Xenopus laevis plin2.L, Perilipin [Q6IP21]

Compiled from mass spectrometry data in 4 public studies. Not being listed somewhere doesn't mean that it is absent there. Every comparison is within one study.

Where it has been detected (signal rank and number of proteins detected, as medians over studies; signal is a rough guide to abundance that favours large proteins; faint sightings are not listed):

* oocytes: #63 of 5100 (1 study)
* animal cap blastomeres: #120 of 740 (1 study)
* D11 blastomere: #240 of 430 (1 study)

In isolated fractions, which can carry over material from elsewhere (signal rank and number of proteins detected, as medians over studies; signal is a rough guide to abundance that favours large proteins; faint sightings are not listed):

* D11 blastomere, aspirated subcellular portion: #58 of 1200 (1 study)

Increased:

* dexamethasone (8 h) vs not induced — Xenopus laevis A6-MCI kidney epithelial cells (inducible Multicilin) — 2x (n=3)
* dexamethasone (16 h) vs not induced — Xenopus laevis A6-MCI kidney epithelial cells (inducible Multicilin) — 2.2x (n=3)

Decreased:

* dexamethasone (72 h) vs not induced — Xenopus laevis A6-MCI kidney epithelial cells (inducible Multicilin) — 1.6x (n=3)